## XP_017278413.1, WD repeat-containing protein 1 in Kryptolebias marmoratus

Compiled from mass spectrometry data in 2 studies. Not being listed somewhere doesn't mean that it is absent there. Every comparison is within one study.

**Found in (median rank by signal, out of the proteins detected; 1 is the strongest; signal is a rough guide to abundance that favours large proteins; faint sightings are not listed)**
- gonad	#120 of 370 (1 study)
- brain	#200 of 810 (1 study)
- forebrain	#240 of 1200 (1 study)